# Pxylp1 2-phosphoxylose phosphatase 1, Mus musculus [Q8BHA9]

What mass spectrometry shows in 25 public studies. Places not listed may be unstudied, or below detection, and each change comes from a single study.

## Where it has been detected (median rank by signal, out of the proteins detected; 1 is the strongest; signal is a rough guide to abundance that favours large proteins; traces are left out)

  pelvis [#2600 of 6100 (1 study)]
  GT1-7 cells [#2500 of 3700 (1 study)]
  bone marrow neutrophils [#2700 of 4000 (3 studies, 2400 to 2700)]
  blood myeloid cells [#3500 of 6000 (1 study)]
  bone marrow inflammatory monocytes [#3800 of 6700 (1 study)]
  anterior presomitic mesoderm [#4500 of 7500 (1 study)]
  colon epithelium (Mus musculus with Citrobacter rodentium) [#4200 of 6300 (1 study)]
  pancreatic islets [#5000 of 8500 (2 studies, 4600 to 5300)]
  colon epithelial cells [#4900 of 7700 (1 study)]
  somites [#4900 of 7500 (1 study)]
  Hepa 1-6 cells [#5100 of 7800 (1 study)]
  posterior presomitic mesoderm [#5000 of 7400 (1 study)]
  pancreas [#5400 of 7900 (1 study)]
  primary neurons [#5900 of 9200 (1 study)]
  MIN6 cells [#5700 of 8300 (1 study)]
  colon [#6200 of 9400 (2 studies, 5800 to 6700)]

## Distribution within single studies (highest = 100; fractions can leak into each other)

  fractions of 4T1 cells: 2800 g pellet 100, motile vesicles 98, large extracellular vesicles 21, small extracellular vesicles 19, down to blebbisomes 15

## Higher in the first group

  beta-cell Vps41 knockout vs floxed control — pancreatic islets of female mice — 3.7-fold (n=3)

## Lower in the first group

  GATA-2 -77 enhancer mutant vs wild type — FACS-sorted blood progenitor cells from mice — 2.7-fold (n=3)
  day 3 vs day 0 of reprogramming, wild-type — mouse embryonic fibroblasts and early iPSC colonies during reprogramming with Yamanaka factors — 1.9-fold (n=3)
  day 3 vs day 0 of reprogramming, CYLD-deficient — mouse embryonic fibroblasts and early iPSC colonies during reprogramming with Yamanaka factors — 1.8-fold (n=3)
  450 mOsm/l medium vs 350 mOsm/l control, both at 37 °C — quiescent primary lung fibroblasts from mice, grown to confluence in culture — 1.4-fold (n=2)
  zygotene vs leptotene spermatocytes — sorted male germ cells from mouse testis — 2.4-fold (n=3)

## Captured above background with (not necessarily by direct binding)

  APEX2-CDK3 proximity labeling vs control AAV — biotin-phenol proximity-labeled streptavidin pull-downs from AAV-infected primary mouse cortical neurons — quantified only in APEX2-CDK3 (n=3)

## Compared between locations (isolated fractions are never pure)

  MoVes vs small EVs — extracellular vesicles from mouse 4T1 breast cancer cells — 5.2-fold higher (n=3)
  MoVes vs large EVs — extracellular vesicles from mouse 4T1 breast cancer cells — 4.1-fold higher (n=3)